== A0A0D9RKX5 (SET nuclear proto-oncogene), Chlorocebus sabaeus ==

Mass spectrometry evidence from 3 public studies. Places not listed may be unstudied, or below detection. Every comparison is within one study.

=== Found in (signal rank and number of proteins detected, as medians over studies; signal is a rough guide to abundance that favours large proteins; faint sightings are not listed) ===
* COS-7 cells	no. 260 of 7900 (1 study)
* Vero E6 cells (Chlorocebus sabaeus with Severe acute respiratory syndrome coronavirus 2)	no. 560 of 5200 (2 studies, 120 to 990)
* Vero E6 cells	no. 580 of 5100 (2 studies, 60 to 1100)